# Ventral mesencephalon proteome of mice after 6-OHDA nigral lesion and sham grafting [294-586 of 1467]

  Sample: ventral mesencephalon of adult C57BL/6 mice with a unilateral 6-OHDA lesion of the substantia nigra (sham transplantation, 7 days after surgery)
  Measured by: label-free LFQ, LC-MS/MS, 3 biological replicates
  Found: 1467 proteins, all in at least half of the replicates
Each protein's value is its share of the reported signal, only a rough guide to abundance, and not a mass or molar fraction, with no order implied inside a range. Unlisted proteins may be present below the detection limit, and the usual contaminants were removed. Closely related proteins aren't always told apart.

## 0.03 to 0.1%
Aak1 (AP2-associated protein kinase 1) [Q3UHJ0]; Acly (ATP-citrate synthase) [Q91V92]; Acsl6 (Long-chain-fatty-acid--CoA ligase 6) [Q91WC3]; Actr3 (Actin-related protein 3) [Q99JY9]; Ahcy (Adenosylhomocysteinase) [P50247]; Ak1 (Adenylate kinase isoenzyme 1) [Q9R0Y5]; Akr1a1 (Aldo-keto reductase family 1 member A1) [Q9JII6]; Aldh1l1 (Cytosolic 10-formyltetrahydrofolate dehydrogenase) [Q8R0Y6]; Aldh6a1 (Methylmalonate-semialdehyde/malonate-semialdehyde dehydrogenase [acylating], mitochondrial) [Q9EQ20]; Anxa6 (Annexin A6) [P14824].
Ap1b1 (AP-1 complex subunit beta-1) [O35643]; Apoe (Apolipoprotein E) [P08226]; Asrgl1 (Isoaspartyl peptidase/L-asparaginase) [Q8C0M9]; Atp5me (ATP synthase F(0) complex subunit e, mitochondrial) [Q06185]; Atp6v0d1 (V-type proton ATPase subunit d 1) [P51863]; Atp6v1d (V-type proton ATPase subunit D) [P57746]; Cadm3 (Cell adhesion molecule 3) [Q99N28]; Calb1 (Calbindin) [P12658]; Calr (Calreticulin) [P14211]; Cct3 (T-complex protein 1 subunit gamma) [P80318].
Cct5 (T-complex protein 1 subunit epsilon) [P80316]; Cct6a (T-complex protein 1 subunit zeta) [P80317]; Cct7 (T-complex protein 1 subunit eta) [P80313]; Cct8 (T-complex protein 1 subunit theta) [P42932]; Cotl1 (Coactosin-like protein) [Q9CQI6]; Cox6c (Cytochrome c oxidase subunit 6C) [Q9CPQ1]; Crym (Ketimine reductase mu-crystallin) [O54983]; Cse1l (Exportin-2) [Q9ERK4]; Cyb5b (Cytochrome b5 type B) [Q9CQX2]; Cyrib (CYFIP-related Rac1 interactor B) [Q921M7].
Dctn2 (Dynactin subunit 2) [Q99KJ8]; Ddah1 (N(G),N(G)-dimethylarginine dimethylaminohydrolase 1) [Q9CWS0]; Dlst (Dihydrolipoyllysine-residue succinyltransferase component of 2-oxoglutarate dehydrogenase complex, mitochondrial) [Q9D2G2]; Dnm3 (Dynamin-3) [Q8BZ98]; Dpp6 (A-type potassium channel modulatory protein DPP6) [Q9Z218]; Dpysl3 (Dihydropyrimidinase-related protein 3) [Q62188]; Dstn (Destrin) [Q9R0P5]; Epb41l2 (Band 4.1-like protein 2) [O70318]; Etfa (Electron transfer flavoprotein subunit alpha, mitochondrial) [Q99LC5]; Gda (Guanine deaminase) [Q9R111].
Ggt7 (Glutathione hydrolase 7) [Q99JP7]; Gja1 (Gap junction alpha-1 protein) [P23242]; Gls (Glutaminase kidney isoform, mitochondrial) [D3Z7P3]; Gltp (Glycolipid transfer protein) [Q9JL62]; Gmpr (GMP reductase 1) [Q9DCZ1]; Gnaq (Guanine nucleotide-binding protein G(q) subunit alpha) [P21279]; Gpm6b (Neuronal membrane glycoprotein M6-b) [P35803]; Hnrnpa3 (Heterogeneous nuclear ribonucleoprotein A3) [Q8BG05]; Hnrnpu (Heterogeneous nuclear ribonucleoprotein U) [Q8VEK3]; Hprt1 (Hypoxanthine-guanine phosphoribosyltransferase) [P00493].
Hras (GTPase HRas) [Q61411]; Hsp90b1 (Endoplasmin) [P08113]; Hsph1 (Heat shock protein 105 kDa) [Q61699]; Igsf8 (Immunoglobulin superfamily member 8) [Q8R366]; Kpnb1 (Importin subunit beta-1) [P70168]; Map2k1 (Dual specificity mitogen-activated protein kinase kinase 1) [P31938]; Marcks (Myristoylated alanine-rich C-kinase substrate) [P26645]; Mtch2 (Mitochondrial carrier homolog 2) [Q791V5]; Napg (Gamma-soluble NSF attachment protein) [Q9CWZ7]; Ndufa9 (NADH dehydrogenase [ubiquinone] 1 alpha subcomplex subunit 9, mitochondrial) [Q9DC69].
Ndufb10 (NADH dehydrogenase [ubiquinone] 1 beta subcomplex subunit 10) [Q9DCS9]; Ndufs3 (NADH dehydrogenase [ubiquinone] iron-sulfur protein 3, mitochondrial) [Q9DCT2]; Ndufv2 (NADH dehydrogenase [ubiquinone] flavoprotein 2, mitochondrial) [Q9D6J6]; Nrgn (Neurogranin) [P60761]; Opa1 (Dynamin-like GTPase OPA1, mitochondrial) [P58281]; Oxct1 (Succinyl-CoA:3-ketoacid coenzyme A transferase 1, mitochondrial) [Q9D0K2]; P4hb (Protein disulfide-isomerase) [P09103]; Park7 (Parkinson disease protein 7 homolog) [Q99LX0]; Pc (Pyruvate carboxylase, mitochondrial) [Q05920]; Pde10a (cAMP and cAMP-inhibited cGMP 3',5'-cyclic phosphodiesterase 10A) [Q8CA95].
Pea15 (Astrocytic phosphoprotein PEA-15) [Q62048]; Pfkl (ATP-dependent 6-phosphofructokinase, liver type) [P12382]; Pfn2 (Profilin-2) [Q9JJV2]; Pgrmc1 (Membrane-associated progesterone receptor component 1) [O55022]; Phb1 (Prohibitin 1) [P67778]; Phgdh (D-3-phosphoglycerate dehydrogenase) [Q61753]; Plcb1 (1-phosphatidylinositol 4,5-bisphosphate phosphodiesterase beta-1) [Q9Z1B3]; Plec (Plectin) [Q9QXS1]; Ppp1cb (Serine/threonine-protein phosphatase PP1-beta catalytic subunit) [P62141]; Ppp1r1b (Protein phosphatase 1 regulatory subunit 1B) [Q60829].
Ppp2ca (Serine/threonine-protein phosphatase 2A catalytic subunit alpha isoform) [P63330]; Ppp3r1 (Calcineurin subunit B type 1) [Q63810]; Prdx3 (Thioredoxin-dependent peroxide reductase, mitochondrial) [P20108]; Prkacb (cAMP-dependent protein kinase catalytic subunit beta) [P68181]; Prkcg (Protein kinase C gamma type) [P63318]; Psap (Prosaposin) [Q61207]; Ptges3 (Prostaglandin E synthase 3) [Q9R0Q7]; Rab11b/Rab11a (Ras-related protein Rab-11B) [P46638]; Rab3c (Ras-related protein Rab-3C) [P62823]; Rab4a (Ras-related protein Rab-4A) [P56371].
Rab5a (Ras-related protein Rab-5A) [Q9CQD1]; Rhog (Rho-related GTP-binding protein RhoG) [P84096]; Rplp2 (Large ribosomal subunit protein P2) [P99027]; Rpsa (Small ribosomal subunit protein uS2) [P14206]; S100b (Protein S100-B) [P50114]; Scg2 (Secretogranin-2) [Q03517]; Scrn1 (Secernin-1) [Q9CZC8]; Sdhb (Succinate dehydrogenase [ubiquinone] iron-sulfur subunit, mitochondrial) [Q9CQA3]; Septin11 (Septin-11) [Q8C1B7]; Septin3 (Neuronal-specific septin-3) [Q9Z1S5].
Septin5 (Septin-5) [Q9Z2Q6]; Septin8 (Septin-8) [Q8CHH9]; Serpina1d (Alpha-1-antitrypsin 1-4) [Q00897]; Sfxn5 (Sideroflexin-5) [Q925N0]; Slc25a22 (Mitochondrial glutamate carrier 1) [Q9D6M3]; Slc6a1 (Sodium- and chloride-dependent GABA transporter 1) [P31648]; Suclg1 (Succinate--CoA ligase [ADP/GDP-forming] subunit alpha, mitochondrial) [Q9WUM5]; Tanc2 (Protein TANC2) [A2A690]; Tppp3 (Tubulin polymerization-promoting protein family member 3) [Q9CRB6]; Ube2n (Ubiquitin-conjugating enzyme E2 N) [P61089].
Uqcr10 (Cytochrome b-c1 complex subunit 9) [Q8R1I1]; Uqcrh (Cytochrome b-c1 complex subunit 6, mitochondrial) [P99028]; Vat1 (Synaptic vesicle membrane protein VAT-1 homolog) [Q62465]; Vps35 (Vacuolar protein sorting-associated protein 35) [Q9EQH3].

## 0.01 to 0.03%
Aars1 (Alanine--tRNA ligase, cytoplasmic) [Q8BGQ7]; Acaa2 (3-ketoacyl-CoA thiolase, mitochondrial) [Q8BWT1]; Acadl (Long-chain specific acyl-CoA dehydrogenase, mitochondrial) [P51174]; Acsbg1 (Long-chain-fatty-acid--CoA ligase ACSBG1) [Q99PU5]; Actr1b (Beta-centractin) [Q8R5C5]; Actr2 (Actin-related protein 2) [P61161]; Add2 (Beta-adducin) [Q9QYB8]; Adh5 (Alcohol dehydrogenase class-3) [P28474]; Alcam (CD166 antigen) [Q61490]; Aldh1a1 (Aldehyde dehydrogenase 1A1) [P24549]; Aldh7a1 (Alpha-aminoadipic semialdehyde dehydrogenase) [Q9DBF1]; Ap2s1 (AP-2 complex subunit sigma) [P62743]; Aqp4 (Aquaporin-4) [P55088]; Arpc1a (Actin-related protein 2/3 complex subunit 1A) [Q9R0Q6]; Arpc2 (Actin-related protein 2/3 complex subunit 2) [Q9CVB6]; Arpc4 (Actin-related protein 2/3 complex subunit 4) [P59999]; Atp1b3 (Sodium/potassium-transporting ATPase subunit beta-3) [P97370]; Atp5f1d (ATP synthase F(1) complex subunit delta, mitochondrial) [Q9D3D9]; Atp5mg (ATP synthase F(0) complex subunit g, mitochondrial) [Q9CPQ8]; Atp5pf (ATP synthase peripheral stalk subunit F6, mitochondrial) [P97450]; Bcas1 (Breast carcinoma-amplified sequence 1 homolog) [Q80YN3]; Bcat1 (Branched-chain-amino-acid aminotransferase, cytosolic) [P24288]; Bdh1 (D-beta-hydroxybutyrate dehydrogenase, mitochondrial) [Q80XN0]; Bpnt1 (3'(2'),5'-bisphosphate nucleotidase 1) [Q9Z0S1]; Bsn (Protein bassoon) [O88737]; C1qbp (Complement component 1 Q subcomponent-binding protein, mitochondrial) [O35658].
Cadm4 (Cell adhesion molecule 4) [Q8R464]; Camkv (CaM kinase-like vesicle-associated protein) [Q3UHL1]; Capzb (F-actin-capping protein subunit beta) [P47757]; Cbr3 (Carbonyl reductase [NADPH] 3) [Q8K354]; Cct4 (T-complex protein 1 subunit delta) [P80315]; Cd9 (CD9 antigen) [P40240]; Cdc42 (Cell division control protein 42 homolog) [P60766]; Cfl2 (Cofilin-2) [P45591]; Cltb (Clathrin light chain B) [Q6IRU5]; Cndp2 (Cytosolic non-specific dipeptidase) [Q9D1A2]; Cntnap1 (Contactin-associated protein 1) [O54991]; Coro1a (Coronin-1A) [O89053]; Cox5b (Cytochrome c oxidase subunit 5B, mitochondrial) [P19536]; Cplx2 (Complexin-2) [P84086]; Ctbp1 (C-terminal-binding protein 1) [O88712]; Ctnna2 (Catenin alpha-2) [Q61301]; Ctsb (Cathepsin B) [P10605]; Ctsd (Cathepsin D) [P18242]; Cyfip2 (Cytoplasmic FMR1-interacting protein 2) [Q5SQX6]; Dctn1 (Dynactin subunit 1) [O08788]; Dlg4 (Disks large homolog 4) [Q62108]; Dmxl2 (DmX-like protein 2) [Q8BPN8]; Dnajc5 (DnaJ homolog subfamily C member 5) [P60904]; Dnajc6 (Auxilin) [Q80TZ3]; Dnm2 (Dynamin-2) [P39054]; Eef1b (Elongation factor 1-beta) [O70251].
Eef1g (Elongation factor 1-gamma) [Q9D8N0]; Efhd2 (EF-hand domain-containing protein D2) [Q9D8Y0]; Ehd3 (EH domain-containing protein 3) [Q9QXY6]; Eif4a1 (Eukaryotic initiation factor 4A-I) [P60843]; Eif4h (Eukaryotic translation initiation factor 4H) [Q9WUK2]; Eif5a (Eukaryotic translation initiation factor 5A-1) [P63242]; Endod1 (Endonuclease domain-containing 1 protein) [Q8C522]; Epb41l1 (Band 4.1-like protein 1) [Q9Z2H5]; Esd (S-formylglutathione hydrolase) [Q9R0P3]; Etfb (Electron transfer flavoprotein subunit beta) [Q9DCW4]; Fabp3 (Fatty acid-binding protein, heart) [P11404]; Fbxo2 (F-box only protein 2) [Q80UW2]; Fth1 (Ferritin heavy chain) [P09528]; Fxyd6 (FXYD domain-containing ion transport regulator 6) [Q9D164]; Gad1 (Glutamate decarboxylase 1) [P48318]; Gatd3 (Glutamine amidotransferase-like class 1 domain-containing protein 3, mitochondrial) [Q9D172]; Glod4 (Glyoxalase domain-containing protein 4) [Q9CPV4]; Gnai1 (Guanine nucleotide-binding protein G(i) subunit alpha-1) [B2RSH2]; Gnaz (Guanine nucleotide-binding protein G(z) subunit alpha) [O70443]; Gng2 (Guanine nucleotide-binding protein G(I)/G(S)/G(O) subunit gamma-2) [P63213]; Hadhb (Trifunctional enzyme subunit beta, mitochondrial) [Q99JY0]; Hars1 (Histidine--tRNA ligase, cytoplasmic) [Q61035]; Hmgb1 (High mobility group protein B1) [P63158]; Hnrnpd (Heterogeneous nuclear ribonucleoprotein D0) [Q60668]; Hnrnph1 (Heterogeneous nuclear ribonucleoprotein H) [O35737]; Hpcal4 (Hippocalcin-like protein 4) [Q8BGZ1].
Idh2 (Isocitrate dehydrogenase [NADP], mitochondrial) [P54071]; Impa1 (Inositol monophosphatase 1) [O55023]; Itpr1 (Inositol 1,4,5-trisphosphate-gated calcium channel ITPR1) [P11881]; Ivd (Isovaleryl-CoA dehydrogenase, mitochondrial) [Q9JHI5]; Kcnab2 (Voltage-gated potassium channel subunit beta-2) [P62482]; Kif5b (Kinesin-1 heavy chain) [Q61768]; Lancl2 (LanC-like protein 2) [Q9JJK2]; Lap3 (Cytosol aminopeptidase) [Q9CPY7]; Letm1 (Mitochondrial proton/calcium exchanger protein) [Q9Z2I0]; Lgi1 (Leucine-rich glioma-inactivated protein 1) [Q9JIA1]; Lsamp (Limbic system-associated membrane protein) [Q8BLK3]; Lta4h (Leukotriene A-4 hydrolase) [P24527]; Ly6h (Lymphocyte antigen 6H) [Q9WUC3]; Maob (Amine oxidase [flavin-containing] B) [Q8BW75]; Map1lc3a (Microtubule-associated protein 1 light chain 3 alpha) [Q91VR7]; Mapre3 (Microtubule-associated protein RP/EB family member 3) [Q6PER3]; Matr3 (Matrin-3) [Q8K310]; Mtco1 (Cytochrome c oxidase subunit 1) [P00397]; Mtfr1l (Mitochondrial fission regulator 1-like) [Q9CWE0]; Myl12b/Myl9 (Myosin regulatory light chain 12B) [Q3THE2]; Myl6 (Myosin light polypeptide 6) [Q60605]; Naca (Nascent polypeptide-associated complex subunit alpha, muscle-specific form) [P70670]; Nap1l1 (Nucleosome assembly protein 1-like 1) [P28656]; Napa (Alpha-soluble NSF attachment protein) [Q9DB05]; Nars1 (Asparagine--tRNA ligase, cytoplasmic) [Q8BP47]; Nckap1 (Nck-associated protein 1) [P28660].
Ndrg1 (Protein NDRG1) [Q62433]; Ndufa11 (NADH dehydrogenase [ubiquinone] 1 alpha subcomplex subunit 11) [Q9D8B4]; Ndufa12 (NADH dehydrogenase [ubiquinone] 1 alpha subcomplex subunit 12) [Q7TMF3]; Ndufa13 (NADH dehydrogenase [ubiquinone] 1 alpha subcomplex subunit 13) [Q9ERS2]; Ndufa8 (NADH dehydrogenase [ubiquinone] 1 alpha subcomplex subunit 8) [Q9DCJ5]; Ndufab1 (Acyl carrier protein, mitochondrial) [Q9CR21]; Ndufb7 (NADH dehydrogenase [ubiquinone] 1 beta subcomplex subunit 7) [Q9CR61]; Ndufb9 (NADH dehydrogenase [ubiquinone] 1 beta subcomplex subunit 9) [Q9CQJ8]; Ndufs4 (NADH dehydrogenase [ubiquinone] iron-sulfur protein 4, mitochondrial) [Q9CXZ1]; Ndufs5 (NADH dehydrogenase [ubiquinone] iron-sulfur protein 5) [Q99LY9]; Ndufs7 (NADH dehydrogenase [ubiquinone] iron-sulfur protein 7, mitochondrial) [Q9DC70]; Ndufs8 (NADH dehydrogenase [ubiquinone] iron-sulfur protein 8, mitochondrial) [Q8K3J1]; Negr1 (Neuronal growth regulator 1) [Q80Z24]; Nipsnap1 (Protein NipSnap homolog 1) [O55125]; Npm1 (Nucleophosmin) [Q61937]; Nptn (Neuroplastin) [P97300]; Nsfl1c (NSFL1 cofactor p47) [Q9CZ44]; Ntm (Neurotrimin) [Q99PJ0]; Pafah1b1 (Platelet-activating factor acetylhydrolase IB subunit beta) [P63005]; Pafah1b2 (Platelet-activating factor acetylhydrolase IB subunit alpha2) [Q61206]; Pak1 (Serine/threonine-protein kinase PAK 1) [O88643]; Palm (Paralemmin-1) [Q9Z0P4]; Pcbp1 (Poly(rC)-binding protein 1) [P60335]; Pde1b (Dual specificity calcium/calmodulin-dependent 3',5'-cyclic nucleotide phosphodiesterase 1B) [Q01065]; Pde2a (cGMP-dependent 3',5'-cyclic phosphodiesterase) [Q922S4]; Pdxp (Chronophin) [P60487].
Pgd (6-phosphogluconate dehydrogenase, decarboxylating) [Q9DCD0]; Pgm2l1 (Glucose 1,6-bisphosphate synthase) [Q8CAA7]; Phb2 (Prohibitin-2) [O35129]; Phyhipl (Phytanoyl-CoA hydroxylase-interacting protein-like) [Q8BGT8]; Pitpna (Phosphatidylinositol transfer protein alpha isoform) [P53810]; Ppa1 (Inorganic pyrophosphatase) [Q9D819]; Ppp1r7 (Protein phosphatase 1 regulatory subunit 7) [Q3UM45]; Ppp2r2a (Serine/threonine-protein phosphatase 2A 55 kDa regulatory subunit B alpha isoform) [Q6P1F6]; Prkar2a (cAMP-dependent protein kinase type II-alpha regulatory subunit) [P12367]; Prkar2b (cAMP-dependent protein kinase type II-beta regulatory subunit) [P31324]; Prkcb (Protein kinase C beta type) [P68404]; Prrt2 (Proline-rich transmembrane protein 2) [E9PUL5]; Psat1 (Phosphoserine aminotransferase) [Q99K85]; Psma6 (Proteasome subunit alpha type-6) [Q9QUM9]; Psma7/Psma8 (Proteasome subunit alpha type-7) [Q9Z2U0]; Ptprz1 (Receptor-type tyrosine-protein phosphatase zeta) [B9EKR1]; Pvalb (Parvalbumin alpha) [P32848]; Rab10 (Ras-related protein Rab-10) [P61027]; Rack1 (Small ribosomal subunit protein RACK1) [P68040]; Rala (Ras-related protein Ral-A) [P63321]; Rhob (Rho-related GTP-binding protein RhoB) [P62746]; Rida (2-iminobutanoate/2-iminopropanoate deaminase) [P52760]; Rpl12 (Large ribosomal subunit protein uL11) [P35979]; Rplp0 (Large ribosomal subunit protein uL10) [P14869]; Rplp1 (Large ribosomal subunit protein P1) [P47955]; Rufy3 (Protein RUFY3) [Q9D394].
Sars1 (Serine--tRNA ligase, cytoplasmic) [P26638]; Sfxn1 (Sideroflexin-1) [Q99JR1]; Sh3glb2 (Endophilin-B2) [Q8R3V5]; Skp1 (S-phase kinase-associated protein 1) [Q9WTX5]; Slc1a4 (Neutral amino acid transporter A) [O35874]; Slc2a3 (Solute carrier family 2, facilitated glucose transporter member 3) [P32037]; Slc32a1 (Vesicular inhibitory amino acid transporter) [O35633]; Slc44a1 (Choline transporter-like protein 1) [Q6X893]; St13 (Hsc70-interacting protein) [Q99L47]; Stmn1 (Stathmin) [P54227]; Stx1a (Syntaxin-1A) [O35526]; Sv2b (Synaptic vesicle glycoprotein 2B) [Q8BG39]; Syngr1 (Synaptogyrin-1) [O55100]; Syt2 (Synaptotagmin-2) [P46097]; Taldo1 (Transaldolase) [Q93092]; Tcp1 (T-complex protein 1 subunit alpha) [P11983]; Tln2 (Talin-2) [Q71LX4]; Tmod2 (Tropomodulin-2) [Q9JKK7]; Tubb6 (Tubulin beta-6 chain) [Q922F4]; Uqcrb (Cytochrome b-c1 complex subunit 7) [Q9D855]; Vcan (Versican core protein) [Q62059]; Vcl (Vinculin) [Q64727]; Wars1 (Tryptophan--tRNA ligase, cytoplasmic) [P32921].